# TOR1B – Torsin-1B in Homo sapiens [O14657] (entries 1 to 269 of 538)

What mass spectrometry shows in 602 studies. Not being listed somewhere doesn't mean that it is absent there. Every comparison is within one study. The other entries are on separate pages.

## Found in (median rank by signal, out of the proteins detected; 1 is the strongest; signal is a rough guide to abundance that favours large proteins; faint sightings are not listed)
* inner annulus fibrosus [rank 290 of 970 (1 study)]
* NP/inner annulus fibrosus [rank 440 of 990 (1 study)]
* lens capsule [rank 400 of 680 (2 studies, 240 to 560)]
* OV231 cells [rank 1400 of 7200 (1 study)]
* seminal plasma [rank 460 of 780 (1 study)]
* 1321N1 cells [rank 2100 of 11000 (1 study)]
* RPMI-8226 cells [rank 1600 of 6200 (2 studies, 550 to 2700)]
* breast tumor [rank 1200 of 3200 (2 studies, 1100 to 1200)]
* semen [rank 880 of 1800 (1 study)]
* T47D cells [rank 1400 of 4800 (7 studies, 760 to 2700)]
* Flp-In T-REx 293 cells [rank 2000 of 8300 (1 study)]
* fibroblasts (Homo sapiens with Human betaherpesvirus 5) [rank 1800 of 6900 (1 study)]
* tear fluid [rank 1200 of 2700 (4 studies, 620 to 1600)]
* valve interstitial cells [rank 2100 of 7600 (1 study)]
* right atrial appendage [rank 1500 of 3900 (1 study)]
* SiHa cells (Homo sapiens with Human papillomavirus type 16) [rank 1500 of 3900 (1 study)]
* bronchoalveolar lavage fluid [rank 1700 of 4600 (1 study)]
* prostate tumor orthograft (Homo sapiens with Mus musculus) [rank 1300 of 3000 (1 study)]
* HFF-1 cells (Homo sapiens with Human betaherpesvirus 5) [rank 1800 of 5100 (1 study)]
* RH36 cells [rank 1600 of 4300 (1 study)]
* HCC1937 cells [rank 1600 of 4100 (1 study)]
* IMR-90 cells [rank 2200 of 7500 (1 study)]
* fibroblasts [rank 2100 of 6800 (5 studies, 1700 to 3100)]
* GAMG cells [rank 2300 of 7400 (1 study)]
* A549 cells (Homo sapiens with Human adenovirus C serotype 5) [rank 2000 of 5600 (1 study)]
* monocyte-derived macrophages [rank 2000 of 5700 (7 studies, 1400 to 4300)]
* organotypic epidermis [rank 2200 of 6700 (1 study)]
* urothelial cells (Homo sapiens with BK polyomavirus) [rank 2300 of 7500 (1 study)]
* placenta barrier model [rank 2300 of 7000 (1 study)]
* cardiac organoids [rank 2200 of 6600 (1 study)]
* NCH82 cells [rank 1400 of 2600 (1 study)]
* osteoblasts [rank 2300 of 7100 (1 study)]
* urothelial cells [rank 2400 of 7500 (1 study)]
* HFFF-TERT fibroblasts (Homo sapiens with Human betaherpesvirus 5) [rank 2300 of 7000 (2 studies, 2000 to 2700)]
* iPSC-derived astrocytes [rank 2300 of 6800 (4 studies, 2100 to 3800)]
* bronchial epithelial cells (Homo sapiens with Severe acute respiratory syndrome-related coronavirus) [rank 2100 of 5400 (1 study)]
* HFFF2 cells (Homo sapiens with Human betaherpesvirus 5) [rank 2300 of 6800 (1 study)]
* iPSC-derived endothelial cells [rank 2300 of 6700 (1 study)]
* lung microvascular endothelial cells [rank 1900 of 4600 (1 study)]
* pancreatic cancer cells [rank 2300 of 6300 (3 studies, 1900 to 2500)]
* SCC-25 cells [rank 1600 of 3300 (1 study)]
* glioblastoma primary cells [rank 1600 of 3200 (1 study)]
* CD4+ CAR-T cells [rank 2100 of 5100 (1 study)]
* SaOS-2 cells [rank 2100 of 5400 (2 studies, 1300 to 2900)]
* myocardium [rank 2300 of 6000 (1 study)]
* skeletal muscle fibers [rank 1400 of 2400 (1 study)]
* N/TERT-1 keratinocytes [rank 2400 of 6900 (1 study)]
* hepatic stellate cells [rank 2400 of 6400 (1 study)]
* giant cell tumor of bone cells [rank 2500 of 7000 (1 study)]
* MUTZ-3 cells [rank 1900 of 4200 (1 study)]
* coronary artery smooth muscle cells [rank 1900 of 4000 (1 study)]
* HPNE cells [rank 2100 of 4900 (1 study)]
* skin fibroblasts [rank 2000 of 4500 (5 studies, 1200 to 3400)]
* WI-38 cells [rank 1500 of 2500 (1 study)]
* HSMM-C3 cells [rank 1900 of 4100 (1 study)]
* U-87 MG cells [rank 2700 of 7900 (2 studies, 2100 to 3300)]
* cardiac fibroblasts [rank 1900 of 3900 (1 study)]
* CD8+ CAR-T cells [rank 2400 of 6400 (1 study)]
* gingival fibroblasts (Homo sapiens with Human alphaherpesvirus 1) [rank 2200 of 5200 (1 study)]
* OECM-1 cells [rank 2500 of 6700 (1 study)]
* bronchial epithelial cells (Homo sapiens with Severe acute respiratory syndrome coronavirus 2) [rank 2200 of 5400 (1 study)]
* VCaP cells [rank 2400 of 6300 (2 studies, 2300 to 2600)]
* OV81.2 cells [rank 2600 of 7200 (1 study)]
* OE33 cells [rank 1900 of 3700 (1 study)]
* NCI-H1975 cells [rank 2800 of 7900 (1 study)]
* cholangiocytes [rank 2700 of 7500 (1 study)]
* HT-1080 cells [rank 2900 of 8200 (3 studies, 2700 to 2900)]
* HUVEC [rank 2600 of 6500 (5 studies, 2000 to 4000)]
* A431 cells [rank 2800 of 7900 (3 studies, 2400 to 4400)]
* AC16 cells [rank 2600 of 6500 (2 studies, 2100 to 3000)]
* C-28/I2 cells [rank 2000 of 3800 (1 study)]
* fibroblasts (Homo sapiens with Murine respirovirus) [rank 2800 of 7300 (1 study)]
* Hs 578T cells [rank 2400 of 5600 (2 studies, 2400 to 2500)]
* RD cells (Homo sapiens with Enterovirus A71) [rank 1600 of 2600 (1 study)]
* SK-MEL-147 cells [rank 2900 of 8000 (1 study)]
* dermal fibroblasts [rank 2500 of 5700 (8 studies, middle half 2000 to 3000)]
* fibroblasts (Homo sapiens with human cytomegalovirus) [rank 2700 of 6600 (1 study)]
* AML blasts [rank 2500 of 5800 (2 studies, 2100 to 2900)]
* naive pluripotent stem cells [rank 2200 of 4300 (1 study)]
* NCI-H1650 cells [rank 1900 of 3300 (1 study)]
* blood outgrowth endothelial cells [rank 3000 of 8300 (1 study)]
* bone marrow mesenchymal stem cells [rank 2500 of 5500 (2 studies, 2100 to 2900)]
* LX-2 cells [rank 2800 of 7300 (2 studies, 1900 to 3800)]
* MDA-MB-231-LM2 cells [rank 2500 of 5600 (1 study)]
* bone marrow mesenchymal stromal cells [rank 2300 of 4800 (2 studies, 2100 to 2600)]
* MIA PaCa-2 cells [rank 2600 of 6100 (9 studies, middle half 2400 to 3100)]
* Huh7 cells (Homo sapiens with Severe acute respiratory syndrome coronavirus 2) [rank 2900 of 7600 (1 study)]
* Ewing sarcoma cells [rank 2900 of 7300 (1 study)]
* vertebra bone marrow [rank 2500 of 5400 (1 study)]
* dental pulp stem cells [rank 2200 of 4400 (1 study)]
* peripheral blood mononuclear cells [rank 2700 of 6300 (3 studies, 2700 to 3000)]
* bronchial epithelial cells [rank 2500 of 5500 (1 study)]
* prostate cancer cells [rank 3100 of 8400 (2 studies, 1900 to 4300)]
* RD cells [rank 3000 of 7700 (2 studies, 2100 to 3900)]
* cultured adipocytes [rank 2700 of 6000 (1 study)]
* oral squamous cell carcinoma [rank 2300 of 4600 (1 study)]
* RERF-LC-KJ cells [rank 2000 of 3300 (1 study)]
* HFF-1 cells [rank 2500 of 5400 (3 studies, 2100 to 3400)]
* pelvis bone marrow [rank 2600 of 5500 (1 study)]
* myotubes [rank 2400 of 4800 (1 study)]
* H1299 cells [rank 3000 of 7500 (2 studies, 2900 to 3200)]
* hepatocytes [rank 2500 of 5200 (2 studies, 2200 to 2800)]
* MDA-MB-415 cells [rank 2200 of 4000 (1 study)]
* limbal epithelial stem cells [rank 2300 of 4100 (1 study)]
* renal proximal tubular epithelial cells [rank 3100 of 7500 (1 study)]
* OCI-AML2 cells [rank 2600 of 5200 (2 studies, 2300 to 2800)]
* HaCaT cells [rank 3300 of 8400 (3 studies, 2900 to 4100)]
* rectal cancer [rank 2300 of 4000 (1 study)]
* iPSC-derived myoblasts [rank 2700 of 5700 (1 study)]
* neutrophils [rank 1900 of 2900 (3 studies, 1700 to 2000)]
* monocytes [rank 1900 of 2800 (1 study)]
* DU145 cells [rank 2900 of 6200 (2 studies, 2700 to 3000)]
* Ishikawa cells [rank 3000 of 6800 (1 study)]
* Huh7 cells (Homo sapiens with MERS coronavirus) [rank 3000 of 6900 (1 study)]
* pheochromocytoma cells [rank 2200 of 3600 (1 study)]
* hepatocyte spheroids [rank 2000 of 3100 (1 study)]
* GP2d cells [rank 2900 of 6200 (1 study)]
* OE19 cells [rank 2100 of 3200 (1 study)]
* TEX cells [rank 3000 of 6800 (1 study)]
* skin [rank 2500 of 4800 (3 studies, 1900 to 3400)]
* SCaBER cells [rank 2700 of 5400 (1 study)]
* trophectoderm-like cells [rank 3400 of 8600 (1 study)]
* cultured cancer cells [rank 3400 of 8300 (1 study)]
* CD8+ T cells [rank 2000 of 2900 (1 study)]
* blood neutrophils [rank 2400 of 4200 (4 studies, 1700 to 3000)]
* HMEC-1 cells [rank 2100 of 3300 (1 study)]
* osteosarcoma cells [rank 3100 of 7100 (1 study)]
* iPSC-derived macrophages [rank 3200 of 7200 (2 studies, 2800 to 3500)]
* SK-MEL-28 cells [rank 3900 of 11000 (1 study)]
* ML-2 cells [rank 2800 of 5800 (1 study)]
* BT-20 cells [rank 2900 of 6000 (2 studies, 2000 to 3800)]
* lung adenocarcinoma cells [rank 3100 of 7100 (2 studies, 2100 to 4100)]
* BT-549 cells [rank 3100 of 7000 (3 studies, 1800 to 3800)]
* pluripotent stem cells [rank 2800 of 5600 (1 study)]
* diffuse intrinsic pontine glioma cells [rank 2200 of 3300 (1 study)]
* THP-1 cells [rank 2500 of 4400 (7 studies, 1100 to 4100)]
* DKFZ-BT66 cells [rank 2800 of 5700 (1 study)]
* SK-BR-3 cells [rank 2800 of 5600 (1 study)]
* renal proximal tubular epithelial cells (Homo sapiens with BK polyomavirus) [rank 3300 of 7500 (1 study)]
* colorectal tumor [rank 3400 of 8000 (2 studies, 2900 to 3900)]
* SK-N-SH cells (Homo sapiens with Severe acute respiratory syndrome coronavirus 2) [rank 2600 of 4600 (1 study)]
* Huh7 cells [rank 3200 of 7400 (9 studies, middle half 2900 to 4200)]
* HFFF-TERT fibroblasts [rank 3100 of 6900 (2 studies, 2600 to 3700)]
* Panc-1 cells [rank 3100 of 6600 (5 studies, 2900 to 4300)]
* BT40 cells [rank 2600 of 4600 (1 study)]
* stratum corneum [rank 2200 of 3500 (1 study)]
* T-REx-293 cells [rank 3600 of 8900 (1 study)]
* skin organoid epidermis [rank 3200 of 7100 (1 study)]
* macrophages [rank 2300 of 3600 (2 studies, 2200 to 2300)]
* HFFF-TERT fibroblasts (Homo sapiens with human cytomegalovirus) [rank 3300 of 7300 (1 study)]
* SW480 cells [rank 3300 of 7400 (6 studies, 2000 to 5100)]
* OCI-AML3 cells [rank 2800 of 5200 (2 studies, 2300 to 3200)]
* NCI-H660 cells [rank 3700 of 9500 (1 study)]
* HFFF-TERT fibroblasts (Homo sapiens with Vaccinia virus) [rank 3200 of 6900 (2 studies, 2700 to 3700)]
* MOLM-13 cells [rank 2900 of 5800 (3 studies, 2300 to 3500)]
* granulosa cells [rank 2800 of 5200 (2 studies, 2700 to 2800)]
* pelvis [rank 2800 of 5400 (1 study)]
* MEL202 R625G-DEG cells [rank 3400 of 7900 (1 study)]
* T-ALL cells [rank 3300 of 7500 (1 study)]
* blastocyst [rank 2900 of 5800 (1 study)]
* KYSE-270 cells [rank 3500 of 8300 (1 study)]
* OVCAR-3 cells [rank 3600 of 8700 (2 studies, 3000 to 4300)]
* HL-60 cells [rank 2900 of 5500 (4 studies, 2000 to 3800)]
* bile duct [rank 2600 of 4600 (1 study)]
* DAOY cells [rank 3300 of 7000 (1 study)]
* K029A cells [rank 3100 of 6300 (1 study)]
* trophoblast stem cells [rank 2800 of 5200 (2 studies, 2800 to 2900)]
* occipital artery [rank 2500 of 4200 (1 study)]
* NCI-H1568 cells [rank 3300 of 7200 (1 study)]
* EA.hy926 cells [rank 3500 of 7900 (2 studies, 2700 to 4300)]
* NB4 cells [rank 2800 of 4900 (2 studies, 1600 to 3900)]
* AC16 cells (Homo sapiens with Severe acute respiratory syndrome coronavirus 2) [rank 2600 of 4400 (1 study)]
* glioblastoma stem cells [rank 2300 of 3400 (1 study)]
* liver spheroids [rank 3100 of 5900 (1 study)]
* Capan-2 cells [rank 2800 of 4900 (1 study)]
* CD4+ T cells [rank 3500 of 7700 (2 studies, 2800 to 4300)]
* temporal artery [rank 2600 of 4200 (1 study)]
* colon goblet cells [rank 3300 of 6800 (1 study)]
* Caco-2 cells (Homo sapiens with Severe acute respiratory syndrome coronavirus 2) [rank 3500 of 7400 (1 study)]
* AML cells [rank 3100 of 6000 (3 studies, 3100 to 3400)]
* BLM cells [rank 3600 of 7700 (1 study)]
* melanoma [rank 3500 of 7400 (2 studies, 2400 to 4500)]
* T cells [rank 2900 of 5100 (1 study)]
* MM6 cells [rank 3100 of 5900 (1 study)]
* AGS cells [rank 3300 of 6500 (2 studies, 2600 to 4000)]
* dermal microvascular endothelial cells [rank 3400 of 6700 (2 studies, 2700 to 4000)]
* A549 cells [rank 3500 of 7200 (19 studies, middle half 3000 to 4400)]
* transplanted colon organoids [rank 3400 of 6700 (1 study)]
* bladder cancer cell lines [rank 2900 of 4900 (1 study)]
* U2OS cells [rank 3600 of 7500 (8 studies, middle half 3300 to 4500)]
* skin tumor [rank 3300 of 6500 (1 study)]
* liver endothelial cells [rank 3800 of 8400 (1 study)]
* BT-474 cells [rank 3200 of 5800 (4 studies, 2000 to 4100)]
* retinal pigment epithelium [rank 3500 of 7100 (1 study)]
* colon mucosa [rank 2900 of 4900 (1 study)]
* 293T cells [rank 3600 of 7600 (1 study)]
* articular chondrocytes [rank 3500 of 7200 (1 study)]
* TT cells [rank 3800 of 8100 (1 study)]
* TIG-3 cells [rank 3400 of 6700 (1 study)]
* 293T cells (Homo sapiens with Severe acute respiratory syndrome coronavirus 2) [rank 3600 of 7600 (1 study)]
* Calu-3 cells (Homo sapiens with Severe acute respiratory syndrome coronavirus 2) [rank 3600 of 7400 (3 studies, 3200 to 5100)]
* HT-29 cells [rank 3700 of 8000 (4 studies, 2000 to 4500)]
* urothelial tumor cells [rank 2600 of 3700 (1 study)]
* Mono-Mac-6 cells [rank 3200 of 6000 (1 study)]
* OKF6/TERT1 cells [rank 2700 of 4100 (1 study)]
* HepG2 cells [rank 3800 of 8200 (9 studies, middle half 3700 to 4500)]
* skull bone marrow [rank 2800 of 4300 (1 study)]
* NB1 cells [rank 3900 of 8300 (2 studies, 3300 to 4500)]
* endothelial colony forming cells [rank 3900 of 8300 (1 study)]
* kidney tubular epithelial cells [rank 4100 of 9200 (1 study)]
* HFF cells infected with parasites (Toxoplasma gondii with Homo sapiens) [rank 2700 of 4000 (1 study)]
* 22Rv1 cells [rank 3300 of 6000 (5 studies, 3300 to 3600)]
* A549 cells (Homo sapiens with Simian adenovirus Y25 with Severe acute respiratory syndrome coronavirus 2) [rank 3400 of 6400 (1 study)]
* cardiac endothelial cells [rank 3900 of 8400 (1 study)]
* dermal lymphatic endothelial cells [rank 2900 of 4600 (1 study)]
* PC-3 cells [rank 3700 of 7500 (5 studies, 1700 to 5000)]
* liver sinusoidal endothelial cells [rank 3500 of 6800 (1 study)]
* LS1034 cells [rank 3800 of 7900 (1 study)]
* prostate cancer organoids [rank 3600 of 7100 (1 study)]
* HPAF-II cells [rank 3000 of 4900 (1 study)]
* lung endothelial cells [rank 3900 of 8500 (1 study)]
* MCF10A cells [rank 3600 of 7200 (5 studies, 2800 to 5000)]
* cancer-associated fibroblasts [rank 3500 of 6700 (2 studies, 3300 to 3700)]
* leukemic stem/progenitor cells [rank 3800 of 7800 (1 study)]
* tumor pericytes [rank 3200 of 5600 (1 study)]
* SK-MEL-2 cells [rank 3900 of 8000 (1 study)]
* skeletal muscle [rank 3000 of 4900 (2 studies)]
* glioma stem cells [rank 4000 of 8500 (2 studies, 3400 to 4600)]
* LPS141 cells [rank 3900 of 8200 (1 study)]
* kidney endothelial cells [rank 4000 of 8500 (1 study)]
* iPSC-derived cardiomyocytes [rank 4000 of 8800 (2 studies, 3500 to 4600)]
* HaCaT cells (Homo sapiens with Human alphaherpesvirus 1) [rank 3300 of 5800 (1 study)]
* MelJuSo cells [rank 3500 of 6700 (1 study)]
* BE(2)-C cells [rank 3700 of 7400 (1 study)]
* HEK293A cells [rank 2900 of 4400 (1 study)]
* heart left ventricle [rank 3600 of 6800 (2 studies, 2200 to 5000)]
* LNCaP AI cells [rank 3600 of 6700 (1 study)]
* sperm [rank 3100 of 5000 (4 studies, 2800 to 3400)]
* RKO cells [rank 3700 of 7100 (4 studies, 2700 to 4500)]
* pancreatic tumor [rank 4000 of 8200 (2 studies, 2600 to 5300)]
* AsPC-1 cells [rank 3600 of 6700 (1 study)]
* MDA-MB-231 cells [rank 3500 of 6200 (15 studies, middle half 2800 to 3900)]
* iPSC-derived cardiac cells [rank 3600 of 6800 (1 study)]
* lentoid bodies [rank 4100 of 8700 (1 study)]
* PLB-985 cells [rank 3400 of 5900 (1 study)]
* iPSC-derived cardioids [rank 3000 of 4600 (1 study)]
* SNU-423 cells [rank 3600 of 6600 (1 study)]
* MV4-11 cells [rank 3600 of 6700 (5 studies, 3000 to 4400)]
* jejunal enterocytes [rank 3500 of 6200 (1 study)]
* iPSC-derived microglia [rank 3600 of 6700 (2 studies, 3000 to 4300)]
* brain endothelial cells [rank 4100 of 8500 (1 study)]
* SW620 cells [rank 3800 of 7200 (2 studies, 2700 to 4800)]
* foreskin fibroblasts [rank 3100 of 4900 (2 studies, 1700 to 4500)]
* HPAC cells [rank 3500 of 6100 (1 study)]
* patient-derived tumoroids [rank 3600 of 6600 (1 study)]
* A549 cells (Homo sapiens with Influenza A virus) [rank 3700 of 7100 (4 studies, 3000 to 5100)]
* astrocytes [rank 3100 of 4800 (2 studies, 2700 to 3500)]
* SH-SY5Y cells [rank 3900 of 7500 (11 studies, middle half 3400 to 4100)]
* synovial fibroblasts [rank 3500 of 6000 (1 study)]
* HK-2 cells (Homo sapiens with Severe acute respiratory syndrome coronavirus 2) [rank 2900 of 4300 (1 study)]
* colorectal adenoma [rank 3200 of 5200 (2 studies, 3000 to 3500)]
* PNT1A cells [rank 3300 of 5300 (1 study)]
* HMC3 cells [rank 4000 of 8100 (2 studies, 3300 to 4800)]
* endothelial cells [rank 3000 of 4300 (1 study)]
* subcutaneous adipose tissue [rank 3100 of 4800 (2 studies, 2300 to 3900)]
* Caco-2 cells [rank 3800 of 7100 (2 studies, 3500 to 4100)]
* mesenchymal stem cells [rank 3700 of 6800 (3 studies, 2200 to 4200)]
* cervical squamous cell carcinoma cells [rank 3600 of 6300 (1 study)]
* colorectal cancer organoids [rank 3600 of 6300 (2 studies, 3200 to 4000)]